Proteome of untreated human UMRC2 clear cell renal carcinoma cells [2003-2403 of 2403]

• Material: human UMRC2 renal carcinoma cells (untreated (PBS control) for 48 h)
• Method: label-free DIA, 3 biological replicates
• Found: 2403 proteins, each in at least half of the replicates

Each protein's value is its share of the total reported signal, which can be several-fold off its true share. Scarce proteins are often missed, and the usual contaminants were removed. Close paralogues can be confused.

rank	gene	accession	protein	abundance (ppm)
2003	POLR2C	P19387	DNA-directed RNA polymerase II subunit RPB3	16
2004	SCARB1	Q8WTV0	Scavenger receptor class B member 1	16
2005	DYNC1I2	Q13409	Cytoplasmic dynein 1 intermediate chain 2	15
2006	YES1	P07947	Tyrosine-protein kinase Yes	15
2007	CHD1	O14646	Chromodomain-helicase-DNA-binding protein 1	15
2008	PNN	Q9H307	Pinin	15
2009	GK	P32189	Glycerol kinase	15
2010	UQCC1	Q9NVA1	Ubiquinol-cytochrome c reductase complex assembly factor 1	15
2011	CNOT9	Q92600	CCR4-NOT transcription complex subunit 9	15
2012	DRG2	P55039	Developmentally-regulated GTP-binding protein 2	15
2013	MOGS	Q13724	Mannosyl-oligosaccharide glucosidase	15
2014	DDAH1	O94760	N(G),N(G)-dimethylarginine dimethylaminohydrolase 1	15
2015	NDUFB7	P17568	NADH dehydrogenase [ubiquinone] 1 beta subcomplex subunit 7	15
2016	GLDC	P23378	Glycine dehydrogenase (decarboxylating), mitochondrial	15
2017	TRMT1	Q9NXH9	tRNA (guanine(26)-N(2))-dimethyltransferase	15
2018	LARP4	Q71RC2	La-related protein 4	15
2019	PAXX	Q9BUH6	Protein PAXX	15
2020	LYPLA2	O95372	Acyl-protein thioesterase 2	15
2021	SLC35B2	Q8TB61	Adenosine 3'-phospho 5'-phosphosulfate transporter 1	15
2022	YME1L1	Q96TA2	ATP-dependent zinc metalloprotease YME1L1	15
2023	LOX	P28300	Protein-lysine 6-oxidase	15
2024	GADD45GIP1	Q8TAE8	Large ribosomal subunit protein mL64	15
2025	STX3	Q13277	Syntaxin-3	15
2026	TBCE	Q15813	Tubulin-specific chaperone E	15
2027	EIF2B2	P49770	Translation initiation factor eIF2B subunit beta	15
2028	EIF2B1	Q14232	Translation initiation factor eIF2B subunit alpha	14
2029	BIN1	O00499	Myc box-dependent-interacting protein 1	14
2030	INTS1	Q8N201	Integrator complex subunit 1	14
2031	WDR43	Q15061	WD repeat-containing protein 43	14
2032	COQ9	O75208	Ubiquinone biosynthesis protein COQ9, mitochondrial	14
2033	PRIM2	P49643	DNA primase large subunit	14
2034	VPS45	Q9NRW7	Vacuolar protein sorting-associated protein 45	14
2035	SLFN11	Q7Z7L1	Schlafen family member 11	14
2036	CUL2	Q13617	Cullin-2	14
2037	NUP85	Q9BW27	Nuclear pore complex protein Nup85	14
2038	TARS2	Q9BW92	Threonine--tRNA ligase, mitochondrial	14
2039	EFL1	Q7Z2Z2	Elongation factor-like GTPase 1	14
2040	SON	P18583	Protein SON	14
2041	ELP1	O95163	Elongator complex protein 1	14
2042	SUPT6H	Q7KZ85	Transcription elongation factor SPT6	14
2043	TTC38	Q5R3I4	Tetratricopeptide repeat protein 38	14
2044	SDHB	P21912	Succinate dehydrogenase [ubiquinone] iron-sulfur subunit, mitochondrial	14
2045	AGRN	O00468	Agrin	14
2046	PFDN4	Q9NQP4	Prefoldin subunit 4	14
2047	NTMT1	Q9BV86	N-terminal Xaa-Pro-Lys N-methyltransferase 1	14
2048	ITGB3	P05106	Integrin beta-3	14
2049	SLC27A4	Q6P1M0	Long-chain fatty acid transport protein 4	14
2050	CHTOP	Q9Y3Y2	Chromatin target of PRMT1 protein	14
2051	MVK	Q03426	Mevalonate kinase	14
2052	PTPN23	Q9H3S7	Tyrosine-protein phosphatase non-receptor type 23	13
2053	EPB41L1	Q9H4G0	Band 4.1-like protein 1	13
2054	EXOSC10	Q01780	Exosome complex component 10	13
2055	RAD21	O60216	Double-strand-break repair protein rad21 homolog	13
2056	NMI	Q13287	N-myc-interactor	13
2057	POGLUT2	Q6UW63	Protein O-glucosyltransferase 2	13
2058	NXN	Q6DKJ4	Nucleoredoxin	13
2059	RAC1	P63000	Ras-related C3 botulinum toxin substrate 1	13
2060	ORC5	O43913	Origin recognition complex subunit 5	13
2061	STXBP2	Q15833	Syntaxin-binding protein 2	13
2062	COL18A1	P39060	Collagen alpha-1(XVIII) chain	13
2063	CBL	P22681	E3 ubiquitin-protein ligase CBL	13
2064	SLC44A1	Q8WWI5	Choline transporter-like protein 1	13
2065	LUC7L	Q9NQ29	Putative RNA-binding protein Luc7-like 1	13
2066	RFC1	P35251	Replication factor C subunit 1	13
2067	NAA10	P41227	N-alpha-acetyltransferase 10	13
2068	CYP4F11	Q9HBI6	Cytochrome P450 4F11	13
2069	TTYH3	Q9C0H2	Protein tweety homolog 3	12
2070	RRP1	P56182	Ribosomal RNA processing protein 1 homolog A	12
2071	NUP188	Q5SRE5	Nucleoporin NUP188	12
2072	PDPR	Q8NCN5	Pyruvate dehydrogenase phosphatase regulatory subunit, mitochondrial	12
2073	ARMCX3	Q9UH62	Armadillo repeat-containing X-linked protein 3	12
2074	NXF1	Q9UBU9	Nuclear RNA export factor 1	12
2075	MTOR	P42345	Serine/threonine-protein kinase mTOR	12
2076	PSMG2	Q969U7	Proteasome assembly chaperone 2	12
2077	RAB3B	P20337	Ras-related protein Rab-3B	12
2078	PARVB	Q9HBI1	Beta-parvin	12
2079	BICD2	Q8TD16	Protein bicaudal D homolog 2	12
2080	PRPS2	P11908	Ribose-phosphate pyrophosphokinase 2	12
2081	BCAS2	O75934	Pre-mRNA-splicing factor SPF27	12
2082	GLYR1	Q49A26	Cytokine-like nuclear factor N-PAC	12
2083	HMGN5	P82970	High mobility group nucleosome-binding domain-containing protein 5	12
2084	SMCHD1	A6NHR9	Structural maintenance of chromosomes flexible hinge domain-containing protein 1	12
2085	NEDD4	P46934	E3 ubiquitin-protein ligase NEDD4	12
2086	WDR26	Q9H7D7	WD repeat-containing protein 26	12
2087	RBM19	Q9Y4C8	Probable RNA-binding protein 19	12
2088	RCN2	Q14257	Reticulocalbin-2	12
2089	CASK	O14936	Peripheral plasma membrane protein CASK	12
2090	NUP153	P49790	Nuclear pore complex protein Nup153	12
2091	PAK4	O96013	Serine/threonine-protein kinase PAK 4	12
2092	AGK	Q53H12	Acylglycerol kinase, mitochondrial	12
2093	DCAF7	P61962	DDB1- and CUL4-associated factor 7	12
2094	ZNF326	Q5BKZ1	DBIRD complex subunit ZNF326	12
2095	RAB1A	P62820	Ras-related protein Rab-1A	12
2096	MRPS35	P82673	Small ribosomal subunit protein mS35	11
2097	RPIA	P49247	Ribose-5-phosphate isomerase	11
2098	PNPT1	Q8TCS8	Polyribonucleotide nucleotidyltransferase 1, mitochondrial	11
2099	OSTF1	Q92882	Osteoclast-stimulating factor 1	11
2100	PPIP5K2	O43314	Inositol hexakisphosphate and diphosphoinositol-pentakisphosphate kinase 2	11
2101	ACAD8	Q9UKU7	Isobutyryl-CoA dehydrogenase, mitochondrial	11
2102	NELFA	Q9H3P2	Negative elongation factor A	11
2103	PIK3C3	Q8NEB9	Phosphatidylinositol 3-kinase catalytic subunit type 3	11
2104	MRPS21	P82921	Small ribosomal subunit protein bS21m	11
2105	MRPL23	Q16540	Large ribosomal subunit protein uL23m	11
2106	TRAPPC3	O43617	Trafficking protein particle complex subunit 3	11
2107	CNOT7	Q9UIV1	CCR4-NOT transcription complex subunit 7	11
2108	FTO	Q9C0B1	Alpha-ketoglutarate-dependent dioxygenase FTO	11
2109	RBM10	P98175	RNA-binding protein 10	11
2110	CMAS	Q8NFW8	N-acylneuraminate cytidylyltransferase	11
2111	SPAG1	Q07617	Sperm-associated antigen 1	11
2112	COPS7A	Q9UBW8	COP9 signalosome complex subunit 7a	11
2113	RBM28	Q9NW13	RNA-binding protein 28	11
2114	TNPO2	O14787	Transportin-2	11
2115	WNK1	Q9H4A3	Serine/threonine-protein kinase WNK1	11
2116	DNAJB6	O75190	DnaJ homolog subfamily B member 6	11
2117	IKBKG	Q9Y6K9	NF-kappa-B essential modulator	11
2118	AARS2	Q5JTZ9	Alanine--tRNA ligase, mitochondrial	11
2119	BABAM2	Q9NXR7	BRISC and BRCA1-A complex member 2	11
2120	ASL	P04424	Argininosuccinate lyase	11
2121	OCIAD1	Q9NX40	OCIA domain-containing protein 1	11
2122	GOLGB1	Q14789	Golgin subfamily B member 1	11
2123	IPO11	Q9UI26	Importin-11	11
2124	BCL2L13	Q9BXK5	Bcl-2-like protein 13	11
2125	PHF6	Q8IWS0	PHD finger protein 6	11
2126	SLC38A1	Q9H2H9	Sodium-coupled neutral amino acid symporter 1	11
2127	TRNT1	Q96Q11	CCA tRNA nucleotidyltransferase 1, mitochondrial	10
2128	NCBP3	Q53F19	Nuclear cap-binding protein subunit 3	10
2129	WASHC4	Q2M389	WASH complex subunit 4	10
2130	RBM4	Q9BWF3	RNA-binding protein 4	10
2131	NOC2L	Q9Y3T9	Nucleolar complex protein 2 homolog	10
2132	NBN	O60934	Nibrin	10
2133	TSPAN6	O43657	Tetraspanin-6	10
2134	RIC8A	Q9NPQ8	Chaperone Ric-8A	10
2135	TMEM263	Q8WUH6	Transmembrane protein 263	10
2136	CUL4A	Q13619	Cullin-4A	10
2137	UBE2T	Q9NPD8	Ubiquitin-conjugating enzyme E2 T	10
2138	LRSAM1	Q6UWE0	E3 ubiquitin-protein ligase LRSAM1	10
2139	CYP20A1	Q6UW02	Cytochrome P450 20A1	10
2140	VPS13C	Q709C8	Intermembrane lipid transfer protein VPS13C	10
2141	CUL4B	Q13620	Cullin-4B	10
2142	DTD1	Q8TEA8	D-aminoacyl-tRNA deacylase 1	9.9
2143	GNPNAT1	Q96EK6	Glucosamine 6-phosphate N-acetyltransferase	9.9
2144	BCAT1	P54687	Branched-chain-amino-acid aminotransferase, cytosolic	9.9
2145	STK3	Q13188	Serine/threonine-protein kinase 3	9.9
2146	MAP7D1	Q3KQU3	MAP7 domain-containing protein 1	9.8
2147	NCK1	P16333	SH2/SH3 adapter protein NCK1	9.8
2148	GTPBP10	A4D1E9	GTP-binding protein 10	9.8
2149	ILKAP	Q9H0C8	Integrin-linked kinase-associated serine/threonine phosphatase 2C	9.8
2150	PAF1	Q8N7H5	RNA polymerase II-associated factor 1 homolog	9.8
2151	GEMIN4	P57678	Gem-associated protein 4	9.7
2152	UTP18	Q9Y5J1	U3 small nucleolar RNA-associated protein 18 homolog	9.7
2153	MICAL3	Q7RTP6	[F-actin]-monooxygenase MICAL3	9.7
2154	NHLRC2	Q8NBF2	NHL repeat-containing protein 2	9.6
2155	LMAN1	P49257	Protein ERGIC-53	9.6
2156	BRIX1	Q8TDN6	Ribosome biogenesis protein BRX1 homolog	9.6
2157	TMTC3	Q6ZXV5	Protein O-mannosyl-transferase TMTC3	9.6
2158	METTL1	Q9UBP6	tRNA (guanine-N(7)-)-methyltransferase	9.5
2159	DDX52	Q9Y2R4	Probable ATP-dependent RNA helicase DDX52	9.5
2160	SMNDC1	O75940	Survival of motor neuron-related-splicing factor 30	9.5
2161	PCCB	P05166	Propionyl-CoA carboxylase beta chain, mitochondrial	9.5
2162	UTRN	P46939	Utrophin	9.5
2163	RBM12B	Q8IXT5	RNA-binding protein 12B	9.4
2164	DCTPP1	Q9H773	dCTP pyrophosphatase 1	9.4
2165	S100A2	P29034	Protein S100-A2	9.3
2166	PSMD10	O75832	26S proteasome non-ATPase regulatory subunit 10	9.3
2167	TGOLN2	O43493	Trans-Golgi network integral membrane protein 2	9.2
2168	PDS5B	Q9NTI5	Sister chromatid cohesion protein PDS5 homolog B	9.2
2169	MAP1S	Q66K74	Microtubule-associated protein 1S	9.2
2170	LDAH	Q9H6V9	Lipid droplet-associated hydrolase	9.1
2171	FARP1	Q9Y4F1	FERM, ARHGEF and pleckstrin domain-containing protein 1	9.1
2172	EPB41	P11171	Protein 4.1	9.1
2173	RMND1	Q9NWS8	Required for meiotic nuclear division protein 1 homolog	9
2174	ERMP1	Q7Z2K6	Endoplasmic reticulum metallopeptidase 1	9
2175	TIPRL	O75663	TIP41-like protein	8.9
2176	NT5DC3	Q86UY8	5'-nucleotidase domain-containing protein 3	8.9
2177	DHX16	O60231	Pre-mRNA-splicing factor ATP-dependent RNA helicase DHX16	8.9
2178	IGF2BP1	Q9NZI8	Insulin-like growth factor 2 mRNA-binding protein 1	8.9
2179	DOCK7	Q96N67	Dedicator of cytokinesis protein 7	8.9
2180	KDM2A	Q9Y2K7	Lysine-specific demethylase 2A	8.8
2181	WDFY1	Q8IWB7	WD repeat and FYVE domain-containing protein 1	8.8
2182	WASHC2A	Q641Q2	WASH complex subunit 2A	8.7
2183	PPP2R5D	Q14738	Serine/threonine-protein phosphatase 2A 56 kDa regulatory subunit delta isoform	8.6
2184	UMPS	P11172	Uridine 5'-monophosphate synthase	8.6
2185	RFC3	P40938	Replication factor C subunit 3	8.6
2186	TEX10	Q9NXF1	Testis-expressed protein 10	8.6
2187	USP15	Q9Y4E8	Ubiquitin carboxyl-terminal hydrolase 15	8.6
2188	TOM1	O60784	Target of Myb1 membrane trafficking protein	8.6
2189	PRKCA	P17252	Protein kinase C alpha type	8.5
2190	LANCL2	Q9NS86	LanC-like protein 2	8.5
2191	AFF4	Q9UHB7	AF4/FMR2 family member 4	8.4
2192	GTPBP1	O00178	GTP-binding protein 1	8.4
2193	RAB12	Q6IQ22	Ras-related protein Rab-12	8.4
2194	DDX54	Q8TDD1	ATP-dependent RNA helicase DDX54	8.4
2195	DCUN1D5	Q9BTE7	DCN1-like protein 5	8.4
2196	AKAP8	O43823	A-kinase anchor protein 8	8.3
2197	WLS	Q5T9L3	Protein wntless homolog	8.3
2198	PRKRA	O75569	Interferon-inducible double-stranded RNA-dependent protein kinase activator A	8.3
2199	GSK3A	P49840	Glycogen synthase kinase-3 alpha	8.3
2200	ATG7	O95352	Ubiquitin-like modifier-activating enzyme ATG7	8.3
2201	VASP	P50552	Vasodilator-stimulated phosphoprotein	8.3
2202	ISCA1	Q9BUE6	Iron-sulfur cluster assembly 1 homolog, mitochondrial	8.3
2203	FASTKD5	Q7L8L6	FAST kinase domain-containing protein 5, mitochondrial	8.2
2204	BCS1L	Q9Y276	Mitochondrial chaperone BCS1	8.2
2205	HLTF	Q14527	Helicase-like transcription factor	8.2
2206	CYB5R1	Q9UHQ9	NADH-cytochrome b5 reductase 1	8.2
2207	CPSF1	Q10570	Cleavage and polyadenylation specificity factor subunit 1	8.2
2208	BUD31	P41223	Protein BUD31 homolog	8.2
2209	SPRYD4	Q8WW59	SPRY domain-containing protein 4	8.1
2210	EXOSC8	Q96B26	Exosome complex component RRP43	8.1
2211	MRPL4	Q9BYD3	Large ribosomal subunit protein uL4m	7.9
2212	RBM15	Q96T37	RNA-binding protein 15	7.9
2213	KIF13B	Q9NQT8	Kinesin-like protein KIF13B	7.9
2214	ADI1	Q9BV57	Acireductone dioxygenase	7.9
2215	DHX38	Q92620	Pre-mRNA-splicing factor ATP-dependent RNA helicase PRP16	7.8
2216	SH3GLB1	Q9Y371	Endophilin-B1	7.8
2217	UQCC2	Q9BRT2	Ubiquinol-cytochrome c reductase complex assembly factor 2	7.8
2218	PLPP1	O14494	Phospholipid phosphatase 1	7.7
2219	WASH6P	Q9NQA3	WAS protein family homolog 6	7.7
2220	USP9Y	O00507	Ubiquitin carboxyl-terminal hydrolase 9Y	7.7
2221	WTAP	Q15007	Pre-mRNA-splicing regulator WTAP	7.7
2222	GPAT4	Q86UL3	Glycerol-3-phosphate acyltransferase 4	7.7
2223	DNTTIP2	Q5QJE6	Deoxynucleotidyltransferase terminal-interacting protein 2	7.6
2224	RBBP5	Q15291	Retinoblastoma-binding protein 5	7.6
2225	CPSF3	Q9UKF6	Cleavage and polyadenylation specificity factor subunit 3	7.6
2226	PNO1	Q9NRX1	RNA-binding protein PNO1	7.5
2227	ARFGAP3	Q9NP61	ADP-ribosylation factor GTPase-activating protein 3	7.5
2228	RBM34	P42696	RNA-binding protein 34	7.5
2229	CWC15	Q9P013	Spliceosome-associated protein CWC15 homolog	7.5
2230	GTF3C4	Q9UKN8	General transcription factor 3C polypeptide 4	7.5
2231	RHOG	P84095	Rho-related GTP-binding protein RhoG	7.5
2232	HMGCS1	Q01581	Hydroxymethylglutaryl-CoA synthase, cytoplasmic	7.4
2233	STAT6	P42226	Signal transducer and activator of transcription 6	7.4
2234	CAV1	Q03135	Caveolin-1	7.3
2235	NARS2	Q96I59	Asparaginyl-tRNA synthetase	7.3
2236	SYNE2	Q8WXH0	Nesprin-2	7.2
2237	TRIM33	Q9UPN9	E3 ubiquitin-protein ligase TRIM33	7.1
2238	ACSM2A	Q08AH3	Acyl-coenzyme A synthetase ACSM2A, mitochondrial	7.1
2239	HINT2	Q9BX68	Adenosine 5'-monophosphoramidase HINT2	7.1
2240	RMDN1	Q96DB5	Regulator of microtubule dynamics protein 1	7.1
2241	NUP62	P37198	Nuclear pore glycoprotein p62	7
2242	SENP3	Q9H4L4	Sentrin-specific protease 3	7
2243	CCDC6	Q16204	Coiled-coil domain-containing protein 6	6.9
2244	TELO2	Q9Y4R8	Telomere length regulation protein TEL2 homolog	6.9
2245	CLCC1	Q96S66	Chloride channel CLIC-like protein 1	6.9
2246	TOR1AIP2	Q8NFQ8	Torsin-1A-interacting protein 2	6.9
2247	ATP2C1	P98194	Calcium-transporting ATPase type 2C member 1	6.8
2248	INTS3	Q68E01	Integrator complex subunit 3	6.8
2249	BCHE	P06276	Cholinesterase	6.7
2250	ODR4	Q5SWX8	Protein odr-4 homolog	6.7
2251	CES2	O00748	Cocaine esterase	6.6
2252	PPWD1	Q96BP3	Peptidylprolyl isomerase domain and WD repeat-containing protein 1	6.6
2253	STAT3	P40763	Signal transducer and activator of transcription 3	6.6
2254	NMNAT1	Q9HAN9	Nicotinamide/nicotinic acid mononucleotide adenylyltransferase 1	6.6
2255	AHCTF1	Q8WYP5	Protein ELYS	6.4
2256	MAPRE2	Q15555	Microtubule-associated protein RP/EB family member 2	6.4
2257	OXSM	Q9NWU1	3-oxoacyl-[acyl-carrier-protein] synthase, mitochondrial	6.4
2258	DSG2	Q14126	Desmoglein-2	6.4
2259	RACGAP1	Q9H0H5	Rac GTPase-activating protein 1	6.4
2260	PDP1	Q9P0J1	[Pyruvate dehydrogenase [acetyl-transferring]]-phosphatase 1, mitochondrial	6.4
2261	DNAJC10	Q8IXB1	DnaJ homolog subfamily C member 10	6.4
2262	NUCB2	P80303	Nucleobindin-2	6.3
2263	ALDH16A1	Q8IZ83	Aldehyde dehydrogenase family 16 member A1	6.3
2264	DHX40	Q8IX18	Probable ATP-dependent RNA helicase DHX40	6.3
2265	RPRD2	Q5VT52	Regulation of nuclear pre-mRNA domain-containing protein 2	6.3
2266	SETD3	Q86TU7	Actin-histidine N-methyltransferase	6.3
2267	ORC2	Q13416	Origin recognition complex subunit 2	6.3
2268	MAP2K2	P36507	Dual specificity mitogen-activated protein kinase kinase 2	6.3
2269	S100A13	Q99584	Protein S100-A13	6.3
2270	GRN	P28799	Progranulin	6.2
2271	PCID2	Q5JVF3	PCI domain-containing protein 2	6.2
2272	BMS1	Q14692	Ribosome biogenesis protein BMS1 homolog	6
2273	AQR	O60306	RNA helicase aquarius	6
2274	SLC35F2	Q8IXU6	Solute carrier family 35 member F2	6
2275	ADAM9	Q13443	Disintegrin and metalloproteinase domain-containing protein 9	6
2276	RCOR1	Q9UKL0	REST corepressor 1	5.9
2277	UAP1	Q16222	UDP-N-acetylhexosamine pyrophosphorylase	5.9
2278	TRIM16	O95361	Tripartite motif-containing protein 16	5.9
2279	CYFIP2	Q96F07	Cytoplasmic FMR1-interacting protein 2	5.8
2280	SMG8	Q8ND04	Nonsense-mediated mRNA decay factor SMG8	5.8
2281	RAP1GDS1	P52306	Rap1 GTPase-GDP dissociation stimulator 1	5.8
2282	SLC4A1AP	Q9BWU0	Kanadaptin	5.8
2283	IGFBP7	Q16270	Insulin-like growth factor-binding protein 7	5.7
2284	AATF	Q9NY61	Protein AATF	5.7
2285	NOL7	Q9UMY1	U3 small nucleolar RNA-associated protein NOL7	5.7
2286	RCL1	Q9Y2P8	RNA 3'-terminal phosphate cyclase-like protein	5.7
2287	ZC3H14	Q6PJT7	Zinc finger CCCH domain-containing protein 14	5.7
2288	PDK3	Q15120	[Pyruvate dehydrogenase (acetyl-transferring)] kinase isozyme 3, mitochondrial	5.7
2289	VPS26B	Q4G0F5	Vacuolar protein sorting-associated protein 26B	5.6
2290	TMSB4X	P62328	Thymosin beta-4	5.5
2291	IPO13	O94829	Importin-13	5.5
2292	INF2	Q27J81	Inverted formin-2	5.5
2293	GNL2	Q13823	Nucleolar GTP-binding protein 2	5.5
2294	DUS2	Q9NX74	tRNA-dihydrouridine(20) synthase [NAD(P)+]-like	5.5
2295	PRRC1	Q96M27	Protein PRRC1	5.4
2296	AKAP8L	Q9ULX6	A-kinase anchor protein 8-like	5.4
2297	BRAT1	Q6PJG6	Integrator complex assembly factor BRAT1	5.4
2298	ZC3HAV1L	Q96H79	Zinc finger CCCH-type antiviral protein 1-like	5.4
2299	EXOC4	Q96A65	Exocyst complex component 4	5.3
2300	OSBPL10	Q9BXB5	Oxysterol-binding protein-related protein 10	5.2
2301	VPS51	Q9UID3	Vacuolar protein sorting-associated protein 51 homolog	5.2
2302	TBC1D5	Q92609	TBC1 domain family member 5	5.2
2303	FERMT2	Q96AC1	Fermitin family homolog 2	5.2
2304	DHRS3	O75911	Short-chain dehydrogenase/reductase 3	5.1
2305	TOE1	Q96GM8	Target of EGR1 protein 1	5.1
2306	ADPGK	Q9BRR6	ADP-dependent glucokinase	5.1
2307	CDC16	Q13042	Cell division cycle protein 16 homolog	5.1
2308	TBC1D10B	Q4KMP7	TBC1 domain family member 10B	5.1
2309	SIL1	Q9H173	Nucleotide exchange factor SIL1	5
2310	LAMA5	O15230	Laminin subunit alpha-5	5
2311	MED23	Q9ULK4	Mediator of RNA polymerase II transcription subunit 23	5
2312	ARFGEF1	Q9Y6D6	Brefeldin A-inhibited guanine nucleotide-exchange protein 1	5
2313	LIG1	P18858	DNA ligase 1	5
2314	YTHDC2	Q9H6S0	3'-5' RNA helicase YTHDC2	4.9
2315	TUBGCP2	Q9BSJ2	Gamma-tubulin complex component 2	4.9
2316	ADNP	Q9H2P0	Activity-dependent neuroprotector homeobox protein	4.7
2317	VWA8	A3KMH1	von Willebrand factor A domain-containing protein 8	4.7
2318	PRIM1	P49642	DNA primase small subunit	4.7
2319	TRIOBP	Q9H2D6	TRIO and F-actin-binding protein	4.6
2320	OSBPL11	Q9BXB4	Oxysterol-binding protein-related protein 11	4.6
2321	PM20D2	Q8IYS1	Xaa-Arg dipeptidase	4.6
2322	NOP9	Q86U38	Nucleolar protein 9	4.5
2323	ARFGAP1	Q8N6T3	ADP-ribosylation factor GTPase-activating protein 1	4.4
2324	ARFGEF2	Q9Y6D5	Brefeldin A-inhibited guanine nucleotide-exchange protein 2	4.4
2325	EXOSC7	Q15024	Exosome complex component RRP42	4.3
2326	TRIM47	Q96LD4	E3 ubiquitin-protein ligase TRIM47	4.3
2327	CEP170	Q5SW79	Centrosomal protein of 170 kDa	4.3
2328	CDC23	Q9UJX2	Cell division cycle protein 23 homolog	4.3
2329	CACNA2D1	P54289	Voltage-dependent calcium channel subunit alpha-2/delta-1	4.2
2330	DDX10	Q13206	Probable ATP-dependent RNA helicase DDX10	4.1
2331	HOOK3	Q86VS8	Protein Hook homolog 3	4.1
2332	CPM	P14384	Carboxypeptidase M	4.1
2333	DDC	P20711	Aromatic-L-amino-acid decarboxylase	4.1
2334	CLIP2	Q9UDT6	CAP-Gly domain-containing linker protein 2	4.1
2335	PPOX	P50336	Protoporphyrinogen oxidase	4
2336	KIAA2013	Q8IYS2	Uncharacterized protein KIAA2013	4
2337	OGT	O15294	UDP-N-acetylglucosamine--peptide N-acetylglucosaminyltransferase 110 kDa subunit	3.9
2338	RBM26	Q5T8P6	RNA-binding protein 26	3.7
2339	TGFBI	Q15582	Transforming growth factor-beta-induced protein ig-h3	3.7
2340	ZNF638	Q14966	Zinc finger protein 638	3.6
2341	ANAPC1	Q9H1A4	Anaphase-promoting complex subunit 1	3.6
2342	RSRC2	Q7L4I2	Arginine/serine-rich coiled-coil protein 2	3.6
2343	PIK3C2A	O00443	Phosphatidylinositol 4-phosphate 3-kinase C2 domain-containing subunit alpha	3.6
2344	NUDT1	P36639	Oxidized purine nucleoside triphosphate hydrolase	3.6
2345	RPAP1	Q9BWH6	RNA polymerase II-associated protein 1	3.6
2346	SLK	Q9H2G2	STE20-like serine/threonine-protein kinase	3.5
2347	JUN	P05412	Transcription factor Jun	3.5
2348	SLC35E1	Q96K37	Solute carrier family 35 member E1	3.3
2349	USP32	Q8NFA0	Ubiquitin carboxyl-terminal hydrolase 32	3.3
2350	LTN1	O94822	E3 ubiquitin-protein ligase listerin	3.2
2351	SHPK	Q9UHJ6	Sedoheptulokinase	3.2
2352	NBAS	A2RRP1	NBAS subunit of NRZ tethering complex	3.2
2353	TXN2	Q99757	Thioredoxin, mitochondrial	3
2354	GOLGA4	Q13439	Golgin subfamily A member 4	2.9
2355	COL4A1	P02462	Collagen alpha-1(IV) chain	2.9
2356	SAMD9	Q5K651	Sterile alpha motif domain-containing protein 9	2.8
2357	PRMT3	O60678	Protein arginine N-methyltransferase 3	2.8
2358	MPI	P34949	Mannose-6-phosphate isomerase	2.7
2359	KPNA4	O00629	Importin subunit alpha-3	2.7
2360	HTT	P42858	Huntingtin	2.6
2361	FAM114A1	Q8IWE2	Protein NOXP20	2.6
2362	UBR5	O95071	E3 ubiquitin-protein ligase UBR5	2.6
2363	UTP14A	Q9BVJ6	U3 small nucleolar RNA-associated protein 14 homolog A	2.6
2364	MAK16	Q9BXY0	Protein MAK16 homolog	2.5
2365	MIA2	Q96PC5	Melanoma inhibitory activity protein 2	2.4
2366	UXS1	Q8NBZ7	UDP-glucuronic acid decarboxylase 1	2.4
2367	ARHGAP35	Q9NRY4	Rho GTPase-activating protein 35	2.4
2368	TNS3	Q68CZ2	Tensin-3	2.4
2369	GBF1	Q92538	Golgi-specific brefeldin A-resistance guanine nucleotide exchange factor 1	2.4
2370	OPTN	Q96CV9	Optineurin	2.4
2371	MYO9B	Q13459	Unconventional myosin-IXb	2.3
2372	NCAPG2	Q86XI2	Condensin-2 complex subunit G2	2.3
2373	DHX37	Q8IY37	Probable ATP-dependent RNA helicase DHX37	2.3
2374	STX16	O14662	Syntaxin-16	2.1
2375	P3H2	Q8IVL5	Prolyl 3-hydroxylase 2	2.1
2376	KDELR2	P33947	ER lumen protein-retaining receptor 2	2.1
2377	FNDC3B	Q53EP0	Fibronectin type III domain-containing protein 3B	2
2378	CAMSAP3	Q9P1Y5	Calmodulin-regulated spectrin-associated protein 3	1.7
2379	OAS3	Q9Y6K5	2'-5'-oligoadenylate synthase 3	1.7
2380	CEP131	Q9UPN4	Centrosomal protein of 131 kDa	1.7
2381	GRIPAP1	Q4V328	GRIP1-associated protein 1	1.5
2382	KIF4A	O95239	Chromosome-associated kinesin KIF4A	1.5
2383	DENND4C	Q5VZ89	DENN domain-containing protein 4C	1.4
2384	NOP14	P78316	Nucleolar protein 14	1.4
2385	ZW10	O43264	Centromere/kinetochore protein zw10 homolog	1.3
2386	SEC62	Q99442	Translocation protein SEC62	1.3
2387	CUSTOS	Q96C57	Protein CUSTOS	1.3
2388	VIRMA	Q69YN4	Protein virilizer homolog	1.2
2389	PRKCD	Q05655	Protein kinase C delta type	1.2
2390	EXD2	Q9NVH0	Exonuclease 3'-5' domain-containing protein 2	1.2
2391	DHX29	Q7Z478	ATP-dependent RNA helicase DHX29	1.2
2392	SLC27A2	O14975	Long-chain fatty acid transport protein 2	1
2393	GTF3C3	Q9Y5Q9	General transcription factor 3C polypeptide 3	0.96
2394	WDR46	O15213	WD repeat-containing protein 46	0.9
2395	SNRPB2	P08579	U2 small nuclear ribonucleoprotein B''	0.9
2396	NOB1	Q9ULX3	RNA-binding protein NOB1	0.63
2397	CIT	O14578	Citron Rho-interacting kinase	0.62
2398	AAR2	Q9Y312	Protein AAR2 homolog	0.53
2399	XAB2	Q9HCS7	Pre-mRNA-splicing factor SYF1	0.42
2400	KANK2	Q63ZY3	KN motif and ankyrin repeat domain-containing protein 2	0.28
2401	AGO2	Q9UKV8	Protein argonaute-2	0.24
2402	ABLIM1	O14639	Actin-binding LIM protein 1	0.22
2403	NRCAM	Q92823	Neuronal cell adhesion molecule	0.15